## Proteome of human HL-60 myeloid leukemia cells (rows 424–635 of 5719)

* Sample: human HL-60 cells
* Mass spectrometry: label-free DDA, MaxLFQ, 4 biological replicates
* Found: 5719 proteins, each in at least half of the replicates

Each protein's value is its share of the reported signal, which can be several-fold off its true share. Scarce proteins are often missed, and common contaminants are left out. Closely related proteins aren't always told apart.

| Rank | Gene name | Accession | Protein name | Share (ppm) |
| --- | --- | --- | --- | --- |
| 424 | HNRNPUL2 | Q1KMD3 | Heterogeneous nuclear ribonucleoprotein U-like protein 2 | 490 |
| 425 | ERO1A | Q96HE7 | ERO1-like protein alpha | 490 |
| 426 | UPF1 | Q92900 | Regulator of nonsense transcripts 1 | 490 |
| 427 | SRRT | Q9BXP5 | Serrate RNA effector molecule homolog | 490 |
| 428 | DNMT1 | P26358 | DNA (cytosine-5)-methyltransferase 1 | 480 |
| 429 | RAB1A | P62820 | Ras-related protein Rab-1A | 480 |
| 430 | SMC1A | Q14683 | Structural maintenance of chromosomes protein 1A | 480 |
| 431 | MAT2A | P31153 | S-adenosylmethionine synthase isoform type-2 | 480 |
| 432 | AGPS | O00116 | Alkyldihydroxyacetonephosphate synthase, peroxisomal | 480 |
| 433 | DDX18 | Q9NVP1 | ATP-dependent RNA helicase DDX18 | 480 |
| 434 | LAP3 | P28838 | Cytosol aminopeptidase | 480 |
| 435 | ACADVL | P49748 | Very long-chain specific acyl-CoA dehydrogenase, mitochondrial | 480 |
| 436 | PTPN6 | P29350 | Tyrosine-protein phosphatase non-receptor type 6 | 480 |
| 437 | PMPCA | Q10713 | Mitochondrial-processing peptidase subunit alpha | 480 |
| 438 | GTF2I | P78347 | General transcription factor II-I | 480 |
| 439 | BANF1 | O75531 | Barrier-to-autointegration factor | 470 |
| 440 | RPS27 | P42677 | Small ribosomal subunit protein eS27 | 470 |
| 441 | MIF | P14174 | Macrophage migration inhibitory factor | 470 |
| 442 | DDX1 | Q92499 | ATP-dependent RNA helicase DDX1 | 470 |
| 443 | TPP2 | P29144 | Tripeptidyl-peptidase 2 | 470 |
| 444 | COX5A | P20674 | Cytochrome c oxidase subunit 5A, mitochondrial | 470 |
| 445 | OXCT1 | P55809 | Succinyl-CoA:3-ketoacid coenzyme A transferase 1, mitochondrial | 470 |
| 446 | IARS2 | Q9NSE4 | Isoleucine--tRNA ligase, mitochondrial | 470 |
| 447 | TTLL12 | Q14166 | Tubulin--tyrosine ligase-like protein 12 | 470 |
| 448 | QARS1 | P47897 | Glutamine--tRNA ligase | 470 |
| 449 | CAPZB | P47756 | F-actin-capping protein subunit beta | 460 |
| 450 | PSME1 | Q06323 | Proteasome activator complex subunit 1 | 460 |
| 451 | VAPA | Q9P0L0 | Vesicle-associated membrane protein-associated protein A | 460 |
| 452 | GSPT1 | P15170 | Eukaryotic peptide chain release factor GTP-binding subunit ERF3A | 460 |
| 453 | TECR | Q9NZ01 | Very-long-chain enoyl-CoA reductase | 460 |
| 454 | COPB1 | P53618 | Coatomer subunit beta | 460 |
| 455 | PPA2 | Q9H2U2 | Inorganic pyrophosphatase 2, mitochondrial | 460 |
| 456 | TOMM40 | O96008 | Mitochondrial import receptor subunit TOM40 homolog | 460 |
| 457 | CYC1 | P08574 | Cytochrome c1, heme protein, mitochondrial | 460 |
| 458 | HNRNPA0 | Q13151 | Heterogeneous nuclear ribonucleoprotein A0 | 460 |
| 459 | TMX1 | Q9H3N1 | Thioredoxin-related transmembrane protein 1 | 460 |
| 460 | SUCLG1 | P53597 | Succinate--CoA ligase [ADP/GDP-forming] subunit alpha, mitochondrial | 450 |
| 461 | RPS23 | P62266 | Small ribosomal subunit protein uS12 | 450 |
| 462 | PSMA5 | P28066 | Proteasome subunit alpha type-5 | 450 |
| 463 | ANXA7 | P20073 | Annexin A7 | 450 |
| 464 | RUVBL1 | Q9Y265 | RuvB-like 1 | 450 |
| 465 | ARHGEF2 | Q92974 | Rho guanine nucleotide exchange factor 2 | 440 |
| 466 | PAK2 | Q13177 | Serine/threonine-protein kinase PAK 2 | 440 |
| 467 | RPL21 | P46778 | Large ribosomal subunit protein eL21 | 440 |
| 468 | LAMP2 | P13473 | Lysosome-associated membrane glycoprotein 2 | 440 |
| 469 | GDI2 | P50395 | Rab GDP dissociation inhibitor beta | 440 |
| 470 | CDC42 | P60953 | Cell division control protein 42 homolog | 440 |
| 471 | LMNA | P02545 | Prelamin-A/C | 440 |
| 472 | PSMD11 | O00231 | 26S proteasome non-ATPase regulatory subunit 11 | 430 |
| 473 | STRAP | Q9Y3F4 | Serine-threonine kinase receptor-associated protein | 430 |
| 474 | UBE2N | P61088 | Ubiquitin-conjugating enzyme E2 N | 430 |
| 475 | TFAM | Q00059 | Transcription factor A, mitochondrial | 430 |
| 476 | NAA15 | Q9BXJ9 | N-alpha-acetyltransferase 15, NatA auxiliary subunit | 430 |
| 477 | RPS17 | P08708 | Small ribosomal subunit protein eS17 | 430 |
| 478 | CYB5B | O43169 | Cytochrome b5 type B | 430 |
| 479 | SUCLA2 | Q9P2R7 | Succinate--CoA ligase [ADP-forming] subunit beta, mitochondrial | 430 |
| 480 | CCAR2 | Q8N163 | Cell cycle and apoptosis regulator protein 2 | 430 |
| 481 | MDN1 | Q9NU22 | Midasin | 420 |
| 482 | PSMD13 | Q9UNM6 | 26S proteasome non-ATPase regulatory subunit 13 | 420 |
| 483 | PSMA1 | P25786 | Proteasome subunit alpha type-1 | 420 |
| 484 | HEATR1 | Q9H583 | HEAT repeat-containing protein 1 | 420 |
| 485 | MTCH2 | Q9Y6C9 | Mitochondrial carrier homolog 2 | 420 |
| 486 | HSD17B4 | P51659 | Peroxisomal multifunctional enzyme type 2 | 420 |
| 487 | ACTR2 | P61160 | Actin-related protein 2 | 420 |
| 488 | TBRG4 | Q969Z0 | FAST kinase domain-containing protein 4 | 420 |
| 489 | IPO7 | O95373 | Importin-7 | 420 |
| 490 | H3-3A | P84243 | Histone H3.3 | 420 |
| 491 | ARHGDIA | P52565 | Rho GDP-dissociation inhibitor 1 | 420 |
| 492 | EIF3E | P60228 | Eukaryotic translation initiation factor 3 subunit E | 420 |
| 493 | PAFAH1B3 | Q15102 | Platelet-activating factor acetylhydrolase IB subunit alpha1 | 420 |
| 494 | MT-CO2 | P00403 | Cytochrome c oxidase subunit 2 | 420 |
| 495 | TMEM109 | Q9BVC6 | Voltage-gated monoatomic cation channel TMEM109 | 420 |
| 496 | COTL1 | Q14019 | Coactosin-like protein | 420 |
| 497 | NDUFS1 | P28331 | NADH-ubiquinone oxidoreductase 75 kDa subunit, mitochondrial | 420 |
| 498 | SF3B2 | Q13435 | Splicing factor 3B subunit 2 | 410 |
| 499 | P4HA1 | P13674 | Prolyl 4-hydroxylase subunit alpha-1 | 410 |
| 500 | MLEC | Q14165 | Malectin | 410 |
| 501 | SMARCA5 | O60264 | SWI/SNF-related matrix-associated actin-dependent regulator of chromatin subfamily A member 5 | 410 |
| 502 | ST13/ST13P5 | P50502 | Hsc70-interacting protein | 410 |
| 503 | RPL23 | P62829 | Large ribosomal subunit protein uL14 | 410 |
| 504 | EIF2S3/EIF2S3B | P41091 | Eukaryotic translation initiation factor 2 subunit 3 | 410 |
| 505 | RPL32 | P62910 | Large ribosomal subunit protein eL32 | 410 |
| 506 | EIF3L | Q9Y262 | Eukaryotic translation initiation factor 3 subunit L | 410 |
| 507 | TMEM43 | Q9BTV4 | Transmembrane protein 43 | 410 |
| 508 | RUVBL2 | Q9Y230 | RuvB-like 2 | 410 |
| 509 | PSMD1 | Q99460 | 26S proteasome non-ATPase regulatory subunit 1 | 400 |
| 510 | HSD17B11 | Q8NBQ5 | Estradiol 17-beta-dehydrogenase 11 | 400 |
| 511 | GNB1 | P62873 | Guanine nucleotide-binding protein G(I)/G(S)/G(T) subunit beta-1 | 400 |
| 512 | APMAP | Q9HDC9 | Adipocyte plasma membrane-associated protein | 400 |
| 513 | PLEC | Q15149 | Plectin | 400 |
| 514 | PYGL | P06737 | Glycogen phosphorylase, liver form | 400 |
| 515 | RPL29 | P47914 | Large ribosomal subunit protein eL29 | 400 |
| 516 | SFXN1 | Q9H9B4 | Sideroflexin-1 | 400 |
| 517 | RAB11A | P62491 | Ras-related protein Rab-11A | 400 |
| 518 | SEC63 | Q9UGP8 | Translocation protein SEC63 homolog | 400 |
| 519 | COX5B | P10606 | Cytochrome c oxidase subunit 5B, mitochondrial | 400 |
| 520 | USP14 | P54578 | Ubiquitin carboxyl-terminal hydrolase 14 | 400 |
| 521 | PSMA7 | O14818 | Proteasome subunit alpha type-7 | 400 |
| 522 | VAT1 | Q99536 | Synaptic vesicle membrane protein VAT-1 homolog | 400 |
| 523 | NSUN2 | Q08J23 | RNA cytosine C(5)-methyltransferase NSUN2 | 390 |
| 524 | CAPZA1 | P52907 | F-actin-capping protein subunit alpha-1 | 390 |
| 525 | RPL27 | P61353 | Large ribosomal subunit protein eL27 | 390 |
| 526 | FMC1/LUC7L2 | Q96HJ9 | Protein FMC1 homolog | 390 |
| 527 | ACADM | P11310 | Medium-chain specific acyl-CoA dehydrogenase, mitochondrial | 390 |
| 528 | SLC25A5 | P05141 | ADP/ATP translocase 2 | 390 |
| 529 | PNPT1 | Q8TCS8 | Polyribonucleotide nucleotidyltransferase 1, mitochondrial | 390 |
| 530 | YWHAQ | P27348 | 14-3-3 protein theta | 380 |
| 531 | SSRP1 | Q08945 | FACT complex subunit SSRP1 | 380 |
| 532 | HSPA4 | P34932 | Heat shock 70 kDa protein 4 | 380 |
| 533 | CNDP2 | Q96KP4 | Cytosolic non-specific dipeptidase | 380 |
| 534 | UQCRFS1/UQCRFS1P1 | P47985 | Cytochrome b-c1 complex subunit Rieske, mitochondrial | 380 |
| 535 | RTCB | Q9Y3I0 | RNA-splicing ligase RtcB homolog | 380 |
| 536 | EIF3F | O00303 | Eukaryotic translation initiation factor 3 subunit F | 380 |
| 537 | THRAP3 | Q9Y2W1 | Thyroid hormone receptor-associated protein 3 | 380 |
| 538 | RPL30 | P62888 | Large ribosomal subunit protein eL30 | 380 |
| 539 | PRPF6 | O94906 | Pre-mRNA-processing factor 6 | 380 |
| 540 | G3BP1 | Q13283 | Ras GTPase-activating protein-binding protein 1 | 380 |
| 541 | CSDE1 | O75534 | Cold shock domain-containing protein E1 | 380 |
| 542 | DIAPH1 | O60610 | Protein diaphanous homolog 1 | 380 |
| 543 | UBR4 | Q5T4S7 | E3 ubiquitin-protein ligase UBR4 | 380 |
| 544 | PRPS1 | P60891 | Ribose-phosphate pyrophosphokinase 1 | 380 |
| 545 | RANGAP1 | P46060 | Ran GTPase-activating protein 1 | 370 |
| 546 | RPL28 | P46779 | Large ribosomal subunit protein eL28 | 370 |
| 547 | HLA-C | P10321 | HLA class I histocompatibility antigen, C alpha chain | 370 |
| 548 | NPM3 | O75607 | Nucleoplasmin-3 | 370 |
| 549 | MACROH2A1 | O75367 | Core histone macro-H2A.1 | 370 |
| 550 | RCC1 | P18754 | Regulator of chromosome condensation | 370 |
| 551 | ILF2 | Q12905 | Interleukin enhancer-binding factor 2 | 370 |
| 552 | PDS5B | Q9NTI5 | Sister chromatid cohesion protein PDS5 homolog B | 370 |
| 553 | HMGN3 | Q15651 | High mobility group nucleosome-binding domain-containing protein 3 | 370 |
| 554 | HMGA1 | P17096 | High mobility group protein HMG-I/HMG-Y | 360 |
| 555 | GSTO1 | P78417 | Glutathione S-transferase omega-1 | 360 |
| 556 | ECH1 | Q13011 | Delta(3,5)-Delta(2,4)-dienoyl-CoA isomerase, mitochondrial | 360 |
| 557 | IGF2BP1 | Q9NZI8 | Insulin-like growth factor 2 mRNA-binding protein 1 | 360 |
| 558 | RNASET2 | O00584 | Ribonuclease T2 | 360 |
| 559 | FARSA | Q9Y285 | Phenylalanine--tRNA ligase alpha subunit | 360 |
| 560 | COMT | P21964 | Catechol O-methyltransferase | 360 |
| 561 | TOMM70 | O94826 | Mitochondrial import receptor subunit TOM70 | 360 |
| 562 | ESYT2 | A0FGR8 | Extended synaptotagmin-2 | 360 |
| 563 | PRDX5 | P30044 | Peroxiredoxin-5, mitochondrial | 360 |
| 564 | GSN | P06396 | Gelsolin | 360 |
| 565 | ADAR | P55265 | Double-stranded RNA-specific adenosine deaminase | 360 |
| 566 | ELAVL1 | Q15717 | ELAV-like protein 1 | 360 |
| 567 | NOLC1 | Q14978 | Nucleolar and coiled-body phosphoprotein 1 | 360 |
| 568 | TSPO | P30536 | Translocator protein | 360 |
| 569 | HDHD5 | Q9BXW7 | Haloacid dehalogenase-like hydrolase domain-containing 5 | 360 |
| 570 | HDGF | P51858 | Hepatoma-derived growth factor | 350 |
| 571 | CBX3 | Q13185 | Chromobox protein homolog 3 | 350 |
| 572 | ETFB | P38117 | Electron transfer flavoprotein subunit beta | 350 |
| 573 | PDS5A | Q29RF7 | Sister chromatid cohesion protein PDS5 homolog A | 350 |
| 574 | CALM1 | E7EMB3 | Calmodulin | 350 |
| 575 | TXNL1 | O43396 | Thioredoxin-like protein 1 | 350 |
| 576 | CTPS1 | P17812 | CTP synthase 1 | 350 |
| 577 | MYDGF | Q969H8 | Myeloid-derived growth factor | 350 |
| 578 | TMX3 | Q96JJ7 | Protein disulfide-isomerase TMX3 | 350 |
| 579 | ALDH1B1 | P30837 | Aldehyde dehydrogenase X, mitochondrial | 350 |
| 580 | EIF3I | Q13347 | Eukaryotic translation initiation factor 3 subunit I | 350 |
| 581 | PSMD7 | P51665 | 26S proteasome non-ATPase regulatory subunit 7 | 350 |
| 582 | USP7 | Q93009 | Ubiquitin carboxyl-terminal hydrolase 7 | 350 |
| 583 | SACM1L | Q9NTJ5 | Phosphatidylinositol-3-phosphatase SAC1 | 350 |
| 584 | EBP | Q15125 | 3-beta-hydroxysteroid-Delta(8),Delta(7)-isomerase | 350 |
| 585 | DDB1 | Q16531 | DNA damage-binding protein 1 | 340 |
| 586 | SNRPD1 | P62314 | Small nuclear ribonucleoprotein Sm D1 | 340 |
| 587 | RALY | Q9UKM9 | RNA-binding protein Raly | 340 |
| 588 | EIF4B | P23588 | Eukaryotic translation initiation factor 4B | 340 |
| 589 | RHOG | P84095 | Rho-related GTP-binding protein RhoG | 340 |
| 590 | NUP98 | P52948 | Nuclear pore complex protein Nup98-Nup96 | 340 |
| 591 | SNU13 | P55769 | NHP2-like protein 1 | 340 |
| 592 | RRP12 | Q5JTH9 | RRP12-like protein | 340 |
| 593 | HNRNPAB | Q99729 | Heterogeneous nuclear ribonucleoprotein A/B | 340 |
| 594 | RPL22 | P35268 | Large ribosomal subunit protein eL22 | 340 |
| 595 | SMC4 | Q9NTJ3 | Structural maintenance of chromosomes protein 4 | 340 |
| 596 | RPL19 | P84098 | Large ribosomal subunit protein eL19 | 340 |
| 597 | DNAJA2 | O60884 | DnaJ homolog subfamily A member 2 | 340 |
| 598 | SAMM50 | Q9Y512 | Sorting and assembly machinery component 50 homolog | 340 |
| 599 | SNRPD2 | P62316 | Small nuclear ribonucleoprotein Sm D2 | 340 |
| 600 | TMED10 | P49755 | Transmembrane emp24 domain-containing protein 10 | 340 |
| 601 | RBMX | P38159 | RNA-binding motif protein, X chromosome | 330 |
| 602 | ARPC4 | P59998 | Actin-related protein 2/3 complex subunit 4 | 330 |
| 603 | CALU | O43852 | Calumenin | 330 |
| 604 | SRM | P19623 | Spermidine synthase | 330 |
| 605 | PSMC6 | P62333 | 26S proteasome regulatory subunit 10B | 330 |
| 606 | CDK1 | P06493 | Cyclin-dependent kinase 1 | 330 |
| 607 | RPL35A | P18077 | Large ribosomal subunit protein eL33 | 330 |
| 608 | UBA6 | A0AVT1 | Ubiquitin-like modifier-activating enzyme 6 | 330 |
| 609 | RPL34 | P49207 | Large ribosomal subunit protein eL34 | 330 |
| 610 | MTHFD2 | P13995 | Bifunctional methylenetetrahydrofolate dehydrogenase/cyclohydrolase, mitochondrial | 330 |
| 611 | LBR | Q14739 | Delta(14)-sterol reductase LBR | 330 |
| 612 | FUBP1 | Q96AE4 | Far upstream element-binding protein 1 | 330 |
| 613 | HNRNPDL | O14979 | Heterogeneous nuclear ribonucleoprotein D-like | 330 |
| 614 | KIF5B | P33176 | Kinesin-1 heavy chain | 330 |
| 615 | HDLBP | Q00341 | Vigilin | 330 |
| 616 | PSMC4 | P43686 | 26S proteasome regulatory subunit 6B | 330 |
| 617 | NCLN | Q969V3 | BOS complex subunit NCLN | 320 |
| 618 | DKC1 | O60832 | H/ACA ribonucleoprotein complex subunit DKC1 | 320 |
| 619 | ITGB2 | P05107 | Integrin beta-2 | 320 |
| 620 | PSMD3 | O43242 | 26S proteasome non-ATPase regulatory subunit 3 | 320 |
| 621 | VRK1 | Q99986 | Serine/threonine-protein kinase VRK1 | 320 |
| 622 | GRK2 | P25098 | Beta-adrenergic receptor kinase 1 | 320 |
| 623 | PMPCB | O75439 | Mitochondrial-processing peptidase subunit beta | 320 |
| 624 | GLS | O94925 | Glutaminase kidney isoform, mitochondrial | 320 |
| 625 | TOR1AIP1 | Q5JTV8 | Torsin-1A-interacting protein 1 | 320 |
| 626 | TSN | Q15631 | Translin | 320 |
| 627 | TOP2A | P11388 | DNA topoisomerase 2-alpha | 320 |
| 628 | CTSD | P07339 | Cathepsin D | 320 |
| 629 | DNAJB11 | Q9UBS4 | DnaJ homolog subfamily B member 11 | 320 |
| 630 | SARS2 | Q9NP81 | Serine--tRNA ligase, mitochondrial | 320 |
| 631 | ITPR2 | Q14571 | Inositol 1,4,5-trisphosphate-gated calcium channel ITPR2 | 320 |
| 632 | SLC16A1 | P53985 | Monocarboxylate transporter 1 | 320 |
| 633 | INPP5D | Q92835 | Phosphatidylinositol 3,4,5-trisphosphate 5-phosphatase 1 | 320 |
| 634 | PSMC1 | P62191 | 26S proteasome regulatory subunit 4 | 320 |
| 635 | DUT | P33316 | Deoxyuridine 5'-triphosphate nucleotidohydrolase, mitochondrial | 320 |